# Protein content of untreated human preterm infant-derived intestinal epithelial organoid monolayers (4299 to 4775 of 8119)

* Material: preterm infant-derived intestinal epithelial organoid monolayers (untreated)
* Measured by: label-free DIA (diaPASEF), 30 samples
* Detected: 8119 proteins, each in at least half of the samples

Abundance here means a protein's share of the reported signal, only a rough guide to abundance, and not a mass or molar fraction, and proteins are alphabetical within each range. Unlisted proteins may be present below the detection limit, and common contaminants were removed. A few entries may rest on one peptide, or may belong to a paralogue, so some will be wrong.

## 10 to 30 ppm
* AAMDC Mth938 domain-containing protein
* AAMP Angio-associated migratory cell protein
* ABCB8 Mitochondrial potassium channel ATP-binding subunit
* ABCD4 Lysosomal cobalamin transporter ABCD4
* ABCF2 ATP-binding cassette sub-family F member 2
* ABHD4 (Lyso)-N-acylphosphatidylethanolamine lipase
* ABRACL Costars family protein ABRACL
* ACP5 Tartrate-resistant acid phosphatase type 5
* ACYP1 Acylphosphatase-1
* ADAM17 Disintegrin and metalloproteinase domain-containing protein 17
* AKAP12 A-kinase anchor protein 12
* ALDH1L1 Cytosolic 10-formyltetrahydrofolate dehydrogenase
* ALG10 Dol-P-Glc:Glc(2)Man(9)GlcNAc(2)-PP-Dol alpha-1,2-glucosyltransferase
* ALKBH5 RNA demethylase ALKBH5
* ANKMY2 Ankyrin repeat and MYND domain-containing protein 2
* ARHGAP21 Rho GTPase-activating protein 21
* ARID1A AT-rich interactive domain-containing protein 1A
* ARID2 AT-rich interactive domain-containing protein 2
* ARIH1 E3 ubiquitin-protein ligase ARIH1
* ARL6IP6 ADP-ribosylation factor-like protein 6-interacting protein 6
* ARMH3 Armadillo-like helical domain-containing protein 3
* ARPIN Arpin
* ASAP2 Arf-GAP with SH3 domain, ANK repeat and PH domain-containing protein 2
* ASCC1 Activating signal cointegrator 1 complex subunit 1
* ATG13 Autophagy-related protein 13
* ATPAF1 ATP synthase mitochondrial F1 complex assembly factor 1
* AZGP1 Zinc-alpha-2-glycoprotein
* B4GALT5 Beta-1,4-galactosyltransferase 5
* BAG1 BAG family molecular chaperone regulator 1
* BAG5 BAG family molecular chaperone regulator 5
* BAIAP2 BAR/IMD domain-containing adapter protein 2
* BAZ1B Tyrosine-protein kinase BAZ1B
* BAZ2A Bromodomain adjacent to zinc finger domain protein 2A
* BCAP29 B-cell receptor-associated protein 29
* BECN1 Beclin-1
* BID BH3-interacting domain death agonist
* BLOC1S3 Biogenesis of lysosome-related organelles complex 1 subunit 3
* BNIP3L BCL2/adenovirus E1B 19 kDa protein-interacting protein 3-like
* BRD4 Bromodomain-containing protein 4
* BTAF1 TATA-binding protein-associated factor 172
* BTF3L4 Transcription factor BTF3 homolog 4
* C6orf120 UPF0669 protein C6orf120
* C9orf72 Guanine nucleotide exchange factor C9orf72
* CAPN7 Calpain-7
* CAPS Calcyphosin
* CASP1 Caspase-1
* CASP4 Caspase-4
* CBL E3 ubiquitin-protein ligase CBL
* CBLC E3 ubiquitin-protein ligase CBL-C
* CCDC120 Coiled-coil domain-containing protein 120
* CCDC124 Coiled-coil domain-containing protein 124
* CCDC43 Coiled-coil domain-containing protein 43
* CCDC9 Coiled-coil domain-containing protein 9
* CCDC90B Coiled-coil domain-containing protein 90B, mitochondrial
* CCDC93 Coiled-coil domain-containing protein 93
* CD2BP2 CD2 antigen cytoplasmic tail-binding protein 2
* CDC27 Cell division cycle protein 27 homolog
* CFDP1 Craniofacial development protein 1
* CHCHD1 Small ribosomal subunit protein mS37
* CHMP4C Charged multivesicular body protein 4c
* CHN2 Beta-chimaerin
* CLASP2 CLIP-associating protein 2
* CLEC16A Protein CLEC16A
* CLTCL1 Clathrin heavy chain 2
* CLUH Clustered mitochondria protein homolog
* CMTR1 Cap-specific mRNA (nucleoside-2'-O-)-methyltransferase 1
* CNOT11 CCR4-NOT transcription complex subunit 11
* CNOT2 CCR4-NOT transcription complex subunit 2
* COA7 Cytochrome c oxidase assembly factor 7
* COBL Protein cordon-bleu
* COIL Coilin
* COMMD7 COMM domain-containing protein 7
* CTDSPL2 CTD small phosphatase-like protein 2
* CTR9 RNA polymerase-associated protein CTR9 homolog
* CUTA Protein CutA
* CWC15 Spliceosome-associated protein CWC15 homolog
* CWC22 Pre-mRNA-splicing factor CWC22 homolog
* CXXC1 CXXC-type zinc finger protein 1
* CYB5R2 NADH-cytochrome b5 reductase 2
* DAG1 Dystroglycan 1
* DAGLB Diacylglycerol lipase-beta
* DBR1 Lariat debranching enzyme
* DCPS m7GpppX diphosphatase
* DDC Aromatic-L-amino-acid decarboxylase
* DDX27 Probable ATP-dependent RNA helicase DDX27
* DDX54 ATP-dependent RNA helicase DDX54
* DEPTOR DEP domain-containing mTOR-interacting protein
* DHX16 Pre-mRNA-splicing factor ATP-dependent RNA helicase DHX16
* DHX32 Putative pre-mRNA-splicing factor ATP-dependent RNA helicase DHX32
* DHX36 ATP-dependent DNA/RNA helicase DHX36
* DHX38 Pre-mRNA-splicing factor ATP-dependent RNA helicase PRP16
* DNAJB12 DnaJ homolog subfamily B member 12
* DNAJB6 DnaJ homolog subfamily B member 6
* DNAJC1 DnaJ homolog subfamily C member 1
* DNMBP Dynamin-binding protein
* DOCK1 Dedicator of cytokinesis protein 1
* DPAGT1 UDP-N-acetylglucosamine--dolichyl-phosphate N-acetylglucosaminephosphotransferase
* DPF2 Zinc finger protein ubi-d4
* DQX1 ATP-dependent RNA helicase homolog DQX1
* DRG2 Developmentally-regulated GTP-binding protein 2
* DTD1 D-aminoacyl-tRNA deacylase 1
* DUT Deoxyuridine 5'-triphosphate nucleotidohydrolase, mitochondrial
* EARS2 Nondiscriminating glutamyl-tRNA synthetase EARS2, mitochondrial
* ECSIT Evolutionarily conserved signaling intermediate in Toll pathway, mitochondrial
* EEIG1 Early estrogen-induced gene 1 protein
* EEPD1 Endonuclease/exonuclease/phosphatase family domain-containing protein 1
* EFCAB14 EF-hand calcium-binding domain-containing protein 14
* EFR3A Protein EFR3 homolog A
* EGFR Epidermal growth factor receptor
* EIF2AK3 Eukaryotic translation initiation factor 2-alpha kinase 3
* EIF4G3 Eukaryotic translation initiation factor 4 gamma 3
* ELAC2 Zinc phosphodiesterase ELAC protein 2
* ELF1 ETS-related transcription factor Elf-1
* ELOA Elongin-A
* ELOVL7 Very long chain fatty acid elongase 7
* ELP2 Elongator complex protein 2
* ENGASE Cytosolic endo-beta-N-acetylglucosaminidase
* EOGT EGF domain-specific O-linked N-acetylglucosamine transferase
* EOLA2/EOLA1 Protein EOLA2
* EPHB2 Ephrin type-B receptor 2
* EPHX4 Epoxide hydrolase 4
* EPN2 Epsin-2
* ERI1 3'-5' exoribonuclease 1
* ESRP2 Epithelial splicing regulatory protein 2
* ETV6 Transcription factor ETV6
* EXD2 Exonuclease 3'-5' domain-containing protein 2
* EXOSC4 Exosome complex component RRP41
* EXOSC5 Exosome complex component RRP46
* EXOSC6 Exosome complex component MTR3
* EXOSC7 Exosome complex component RRP42
* EXT2 Exostosin-2
* FADS6 Fatty acid desaturase 6
* FAM50A Protein FAM50A
* FASTKD1 FAST kinase domain-containing protein 1, mitochondrial
* FASTKD2 FAST kinase domain-containing protein 2, mitochondrial
* FAT1 Protocadherin Fat 1
* FBXL15 F-box/LRR-repeat protein 15
* FGFR1OP2 FGFR1 oncogene partner 2
* FHIP1B FHF complex subunit HOOK-interacting protein 1B
* FKBP5 Peptidyl-prolyl cis-trans isomerase FKBP5
* FLRT3 Leucine-rich repeat transmembrane protein FLRT3
* FMR1 Fragile X messenger ribonucleoprotein 1
* FNTB Protein farnesyltransferase subunit beta
* FOCAD Focadhesin
* FOXO3 Forkhead box protein O3
* FRMD5 FERM domain-containing protein 5
* FYCO1 FYVE and coiled-coil domain-containing protein 1
* FYTTD1 UAP56-interacting factor
* GABPA GA-binding protein alpha chain
* GAS6 Growth arrest-specific protein 6
* GATA6 Transcription factor GATA-6
* GDPD1 Lysophospholipase D GDPD1
* GDPGP1 GDP-D-glucose phosphorylase 1
* GET1 Guided entry of tail-anchored proteins factor 1
* GGPS1 Geranylgeranyl pyrophosphate synthase
* GIT2 ARF GTPase-activating protein GIT2
* GLB1L2 Beta-galactosidase-1-like protein 2
* GOLGA1 Golgin subfamily A member 1
* GOLIM4 Golgi integral membrane protein 4
* GPRC5C G-protein coupled receptor family C group 5 member C
* GTF2B Transcription initiation factor IIB
* GTF2E2 Transcription initiation factor IIE subunit beta
* GTF3C4 General transcription factor 3C polypeptide 4
* GTF3C5 General transcription factor 3C polypeptide 5
* HAX1 HCLS1-associated protein X-1
* HDAC2 Histone deacetylase 2
* HFE Hereditary hemochromatosis protein
* HIRA Protein HIRA
* HMBS Porphobilinogen deaminase
* HMGN1 Non-histone chromosomal protein HMG-14
* HNMT Histamine N-methyltransferase
* HRAS GTPase HRas
* HSCB Iron-sulfur cluster co-chaperone protein HscB
* HSDL1 Inactive hydroxysteroid dehydrogenase-like protein 1
* IFNAR2 Interferon alpha/beta receptor 2
* ILKAP Integrin-linked kinase-associated serine/threonine phosphatase 2C
* INSR Insulin receptor
* INTS10 Integrator complex subunit 10
* INTS3 Integrator complex subunit 3
* INTS5 Integrator complex subunit 5
* IREB2 Iron-responsive element-binding protein 2
* IRF2BP2 Interferon regulatory factor 2-binding protein 2
* IRGQ Immunity-related GTPase family Q protein
* ISCA2 Iron-sulfur cluster assembly 2 homolog, mitochondrial
* ISYNA1 Inositol-3-phosphate synthase 1
* ITGA5 Integrin alpha-5
* JAK2 Tyrosine-protein kinase JAK2
* JUND Transcription factor JunD
* KDM3A Lysine-specific demethylase 3A
* KHK Ketohexokinase
* KHNYN Protein KHNYN
* KIAA1191 Putative monooxygenase p33MONOX
* KPNA1 Importin subunit alpha-5
* KRTCAP3 Keratinocyte-associated protein 3
* LAMA5 Laminin subunit alpha-5
* LANCL2 LanC-like protein 2
* LGALS2 Galectin-2
* LHPP Phospholysine phosphohistidine inorganic pyrophosphate phosphatase
* LIPE Hormone-sensitive lipase
* LIPT2 Octanoyl-[acyl-carrier-protein]:protein N-octanoyltransferase LIPT2, mitochondrial
* LITAF Lipopolysaccharide-induced tumor necrosis factor-alpha factor
* LMTK2 Serine/threonine-protein kinase LMTK2
* LRCH4 Leucine-rich repeat and calponin homology domain-containing protein 4
* LRRC8A Volume-regulated anion channel subunit LRRC8A
* LSG1 Large subunit GTPase 1 homolog
* LYAR Cell growth-regulating nucleolar protein
* MAGED2 Melanoma-associated antigen D2
* MALT1 Mucosa-associated lymphoid tissue lymphoma translocation protein 1
* MAN2C1 Alpha-mannosidase 2C1
* MANBA Beta-mannosidase
* MAP3K20 Mitogen-activated protein kinase kinase kinase 20
* MAPK8 Mitogen-activated protein kinase 8
* MAPKAP1 Target of rapamycin complex 2 subunit MAPKAP1
* MARVELD3 MARVEL domain-containing protein 3
* MAST3 Microtubule-associated serine/threonine-protein kinase 3
* MAU2 MAU2 chromatid cohesion factor homolog
* MBLAC2 Acyl-coenzyme A thioesterase MBLAC2
* ME3 NADP-dependent malic enzyme, mitochondrial
* MED20 Mediator of RNA polymerase II transcription subunit 20
* MED23 Mediator of RNA polymerase II transcription subunit 23
* MED30 Mediator of RNA polymerase II transcription subunit 30
* METTL15 12S rRNA N(4)-cytidine methyltransferase METTL15
* MFN1 Mitofusin-1
* MFSD3 Major facilitator superfamily domain-containing protein 3
* MGAM Maltase-glucoamylase
* MIDEAS Mitotic deacetylase-associated SANT domain protein
* MINDY3 Ubiquitin carboxyl-terminal hydrolase MINDY-3
* MOB2 MOB kinase activator 2
* MOGAT3 2-acylglycerol O-acyltransferase 3
* MORC3 MORC family CW-type zinc finger protein 3
* MRI1 Methylthioribose-1-phosphate isomerase
* MRPL32 Large ribosomal subunit protein bL32m
* MST1 Hepatocyte growth factor-like protein
* MTA3 Metastasis-associated protein MTA3
* MTMR6 Phosphatidylinositol-3,5-bisphosphate 3-phosphatase MTMR6
* MTPAP Poly(A) RNA polymerase, mitochondrial
* MTRF1L Peptide chain release factor 1-like, mitochondrial
* MUC1 Mucin-1
* MYH11 Myosin-11
* MYO5C Unconventional myosin-Vc
* MYO9B Unconventional myosin-IXb
* MYZAP Myocardial zonula adherens protein
* NAA25 N-alpha-acetyltransferase 25, NatB auxiliary subunit
* NAA30 N-alpha-acetyltransferase 30
* NAT10 RNA cytidine acetyltransferase
* NDC1 Nucleoporin NDC1
* NDUFAF6 NADH dehydrogenase (ubiquinone) complex I, assembly factor 6
* NELFA Negative elongation factor A
* NELFCD Negative elongation factor C/D
* NFIB Nuclear factor 1 B-type
* NIBAN1 Protein Niban 1
* NKTR NK-tumor recognition protein
* NR2F6 Nuclear receptor subfamily 2 group F member 6
* NSUN5 28S rRNA (cytosine-C(5))-methyltransferase
* NUBP1 Cytosolic Fe-S cluster assembly factor NUBP1
* NUDT16L1 Tudor-interacting repair regulator protein
* NUP58 Nucleoporin p58/p45
* NUP88 Nuclear pore complex protein Nup88
* OAS3 2'-5'-oligoadenylate synthase 3
* OPTN Optineurin
* OSBPL10 Oxysterol-binding protein-related protein 10
* OXNAD1 Oxidoreductase NAD-binding domain-containing protein 1
* PACS1 Phosphofurin acidic cluster sorting protein 1
* PAPOLA Poly(A) polymerase alpha
* PARP12 Protein mono-ADP-ribosyltransferase PARP12
* PAWR PRKC apoptosis WT1 regulator protein
* PCNX3 Pecanex-like protein 3
* PCTP Phosphatidylcholine transfer protein
* PDE4DIP Myomegalin
* PDE8A High affinity cAMP-specific and IBMX-insensitive 3',5'-cyclic phosphodiesterase 8A
* PDF Peptide deformylase, mitochondrial
* PDLIM7 PDZ and LIM domain protein 7
* PEAK1 Inactive tyrosine-protein kinase PEAK1
* PELO Protein pelota homolog
* PEX11A Peroxisomal membrane protein 11A
* PEX13 Peroxisomal membrane protein PEX13
* PEX26 Peroxisome assembly protein 26
* PEX3 Peroxisomal biogenesis factor 3
* PFDN4 Prefoldin subunit 4
* PGAP4 GPI-N-acetylgalactosamine transferase PGAP4
* PHF14 PHD finger protein 14
* PHRF1 PHD and RING finger domain-containing protein 1
* PI4K2B Phosphatidylinositol 4-kinase type 2-beta
* PIP5K1B Phosphatidylinositol 4-phosphate 5-kinase type-1 beta
* PISD Phosphatidylserine decarboxylase proenzyme, mitochondrial
* PLA2G15 Lysosomal phospholipase A and acyltransferase
* PLA2G4A Cytosolic phospholipase A2
* PLCD1 1-phosphatidylinositol 4,5-bisphosphate phosphodiesterase delta-1
* PLEKHA2 Pleckstrin homology domain-containing family A member 2
* PLEKHJ1 Pleckstrin homology domain-containing family J member 1
* PNPLA8 Calcium-independent phospholipase A2-gamma
* POGZ Pogo transposable element with ZNF domain
* POP1 Ribonucleases P/MRP protein subunit POP1
* POU2F1 POU domain, class 2, transcription factor 1
* PPFIBP1 Liprin-beta-1
* PPIE Peptidyl-prolyl cis-trans isomerase E
* PPIG Peptidyl-prolyl cis-trans isomerase G
* PPP1R12C Protein phosphatase 1 regulatory subunit 12C
* PPP1R1B Protein phosphatase 1 regulatory subunit 1B
* PPP1R8 Nuclear inhibitor of protein phosphatase 1
* PPP3CB Serine/threonine-protein phosphatase 2B catalytic subunit beta isoform
* PPP6R1 Serine/threonine-protein phosphatase 6 regulatory subunit 1
* PPP6R2 Serine/threonine-protein phosphatase 6 regulatory subunit 2
* PPWD1 Peptidylprolyl isomerase domain and WD repeat-containing protein 1
* PRKCZ Protein kinase C zeta type
* PROM1 Prominin-1
* PRSS2 Trypsin-2
* PRSS23 Serine protease 23
* PSME4 Proteasome activator complex subunit 4
* PSMG3 Proteasome assembly chaperone 3
* PTPN12 Tyrosine-protein phosphatase non-receptor type 12
* PTPN3 Tyrosine-protein phosphatase non-receptor type 3
* PWP2 Periodic tryptophan protein 2 homolog
* PXMP4 Peroxisomal membrane protein 4
* QPCTL Glutaminyl-peptide cyclotransferase-like protein
* RAB19 Ras-related protein Rab-19
* RAB29 Ras-related protein Rab-7L1
* RAB30 Ras-related protein Rab-30
* RAB43 Ras-related protein Rab-43
* RABGGTB Geranylgeranyl transferase type-2 subunit beta
* RAF1 RAF proto-oncogene serine/threonine-protein kinase
* RAI14 Ankycorbin
* RASSF7 Ras association domain-containing protein 7
* RB1CC1 RB1-inducible coiled-coil protein 1
* RBBP9 Serine hydrolase RBBP9
* RBX1 E3 ubiquitin-protein ligase RBX1
* RCC1L RCC1-like G exchanging factor-like protein
* RCE1 CAAX prenyl protease 2
* REXO2 Oligoribonuclease, mitochondrial
* RHBDD1 Rhomboid-related protein 4
* RIC1 Guanine nucleotide exchange factor subunit RIC1
* RILP Rab-interacting lysosomal protein
* RING1 E3 ubiquitin-protein ligase RING1
* RMC1 Regulator of MON1-CCZ1 complex
* RNF149 E3 ubiquitin-protein ligase RNF149
* RNF20 E3 ubiquitin-protein ligase BRE1A
* RPP30 Ribonuclease P protein subunit p30
* RPP38 Ribonuclease P protein subunit p38
* RRP1 Ribosomal RNA processing protein 1 homolog A
* RRP1B Ribosomal RNA processing protein 1 homolog B
* RRS1 Ribosome biogenesis regulatory protein homolog
* RSBN1 Lysine-specific demethylase 9
* RSPRY1 RING finger and SPRY domain-containing protein 1
* RTF1 RNA polymerase-associated protein RTF1 homolog
* RUNDC1 RUN domain-containing protein 1
* SAP130 Histone deacetylase complex subunit SAP130
* SAP30L Histone deacetylase complex subunit SAP30L
* SCAF4 SR-related and CTD-associated factor 4
* SDC4 Syndecan-4
* SEC22A Vesicle-trafficking protein SEC22a
* SEPSECS O-phosphoseryl-tRNA(Sec) selenium transferase
* SERPINB5 Serpin B5
* SERPINE2 Glia-derived nexin
* SETD3 Actin-histidine N-methyltransferase
* SGSH N-sulphoglucosamine sulphohydrolase
* SH3BP2 SH3 domain-binding protein 2
* SH3D19 SH3 domain-containing protein 19
* SH3PXD2A SH3 and PX domain-containing protein 2A
* SH3PXD2B SH3 and PX domain-containing protein 2B
* SHFL Shiftless antiviral inhibitor of ribosomal frameshifting protein
* SHROOM2 Protein Shroom2
* SIDT2 SID1 transmembrane family member 2
* SIKE1 Suppressor of IKBKE 1
* SLC25A16 Solute carrier family 25 member 16
* SLC35A4 SLC35A4 upstream open reading frame protein
* SLC35B3 Adenosine 3'-phospho 5'-phosphosulfate transporter 2
* SLC5A9 Sodium/glucose cotransporter 4
* SLC66A3 Solute carrier family 66 member 3
* SMARCA2 SWI/SNF-related matrix-associated actin-dependent regulator of chromatin subfamily A member 2
* SMN1 Survival motor neuron protein
* SMNDC1 Survival of motor neuron-related-splicing factor 30
* SNRNP27 U4/U6.U5 small nuclear ribonucleoprotein 27 kDa protein
* SNRPB2 U2 small nuclear ribonucleoprotein B''
* SNX13 Sorting nexin-13
* SOCS6 Suppressor of cytokine signaling 6
* SOS1 Son of sevenless homolog 1
* SOWAHC Ankyrin repeat domain-containing protein SOWAHC
* SPAG7 Sperm-associated antigen 7
* SPECC1L Cytospin-A
* SPHK2 Sphingosine kinase 2
* SPNS1 Protein spinster homolog 1
* SPPL2B Signal peptide peptidase-like 2B
* STK17B Serine/threonine-protein kinase 17B
* STXBP6 Syntaxin-binding protein 6
* SULT2A1 Sulfotransferase 2A1
* SUMF1 Formylglycine-generating enzyme
* SUOX Sulfite oxidase, mitochondrial
* SUSD2 Sushi domain-containing protein 2
* SYNE3 Nesprin-3
* SYNRG Synergin gamma
* SYTL2 Synaptotagmin-like protein 2
* TACSTD2 Tumor-associated calcium signal transducer 2
* TAF9 Transcription initiation factor TFIID subunit 9
* TAOK1 Serine/threonine-protein kinase TAO1
* TBC1D24 TBC1 domain family member 24
* TCF25 Ribosome quality control complex subunit TCF25
* TCN2 Transcobalamin-2
* TEX10 Testis-expressed protein 10
* TFPI Tissue factor pathway inhibitor
* THOP1 Thimet oligopeptidase
* TIMM29 Mitochondrial import inner membrane translocase subunit Tim29
* TMEM184A Transmembrane protein 184A
* TMEM222 Transmembrane protein 222
* TMEM259 Membralin
* TMEM51 Transmembrane protein 51
* TNFRSF11A Tumor necrosis factor receptor superfamily member 11A
* TNIP1 TNFAIP3-interacting protein 1
* TOE1 Target of EGR1 protein 1
* TOMM34 Mitochondrial import receptor subunit TOM34
* TOMM40L Mitochondrial import receptor subunit TOM40B
* TOR2A Torsin-2A
* TOX4 TOX high mobility group box family member 4
* TP53INP2 Tumor protein p53-inducible nuclear protein 2
* TP53RK EKC/KEOPS complex subunit TP53RK
* TPRG1L Tumor protein p63-regulated gene 1-like protein
* TPRKB EKC/KEOPS complex subunit TPRKB
* TRAPPC13 Trafficking protein particle complex subunit 13
* TRAPPC2L Trafficking protein particle complex subunit 2-like protein
* TRAPPC8 Trafficking protein particle complex subunit 8
* TRIM11 E3 ubiquitin-protein ligase TRIM11
* TRIM14 Tripartite motif-containing protein 14
* TRIM3 Tripartite motif-containing protein 3
* TRIM38 E3 ubiquitin-protein ligase TRIM38
* TRIM4 E3 ubiquitin-protein ligase TRIM4
* TRIP6 Thyroid receptor-interacting protein 6
* TRMT11 tRNA (guanine(10)-N(2))-methyltransferase TRMT11
* TSC22D4 TSC22 domain family protein 4
* TTC9C Tetratricopeptide repeat protein 9C
* TTYH3 Protein tweety homolog 3
* TUBGCP3 Gamma-tubulin complex component 3
* TUFT1 Tuftelin
* TVP23B/TVP23C Golgi apparatus membrane protein TVP23 homolog B
* TXLNA Alpha-taxilin
* TXNDC15 Thioredoxin domain-containing protein 15
* TXNDC9 Thioredoxin domain-containing protein 9
* UBAP1 Ubiquitin-associated protein 1
* UBE2A Ubiquitin-conjugating enzyme E2 A
* UBE3B Ubiquitin-protein ligase E3B
* UBE3C Ubiquitin-protein ligase E3C
* UBTD2 Ubiquitin domain-containing protein 2
* UGCG Ceramide glucosyltransferase
* UGT2B7 UDP-glucuronosyltransferase 2B7
* UPF2 Regulator of nonsense transcripts 2
* UQCC2 Ubiquinol-cytochrome c reductase complex assembly factor 2
* UQCR11 Cytochrome b-c1 complex subunit 10
* UROD Uroporphyrinogen decarboxylase
* UVSSA UV-stimulated scaffold protein A
* UXS1 UDP-glucuronic acid decarboxylase 1
* VPS11 Vacuolar protein sorting-associated protein 11 homolog
* VPS26B Vacuolar protein sorting-associated protein 26B
* VPS26C Vacuolar protein sorting-associated protein 26C
* VPS52 Vacuolar protein sorting-associated protein 52 homolog
* VRK1 Serine/threonine-protein kinase VRK1
* VSIG10 V-set and immunoglobulin domain-containing protein 10
* VSIG2 V-set and immunoglobulin domain-containing protein 2
* VTI1A Vesicle transport through interaction with t-SNAREs homolog 1A
* VWA1 von Willebrand factor A domain-containing protein 1
* WASH6P WAS protein family homolog 6
* WDR20 WD repeat-containing protein 20
* WDR70 WD repeat-containing protein 70
* WDR75 WD repeat-containing protein 75
* WNK1 Serine/threonine-protein kinase WNK1
* YIPF1 Protein YIPF1
* YIPF2 Protein YIPF2
* YLPM1 YLP motif-containing protein 1
* YTHDC1 YTH domain-containing protein 1
* ZC3H13 Zinc finger CCCH domain-containing protein 13
* ZC3HAV1L Zinc finger CCCH-type antiviral protein 1-like
* ZC3HC1 Zinc finger C3HC-type protein 1
* ZDHHC13 Palmitoyltransferase ZDHHC13
* ZFYVE19 Abscission/NoCut checkpoint regulator
* ZFYVE26 Zinc finger FYVE domain-containing protein 26
* ZKSCAN1 Zinc finger protein with KRAB and SCAN domains 1
* ZMYND8 MYND-type zinc finger-containing chromatin reader ZMYND8
* ZNF598 E3 ubiquitin-protein ligase ZNF598
* ZNF706 Zinc finger protein 706
* ZNF800 Zinc finger protein 800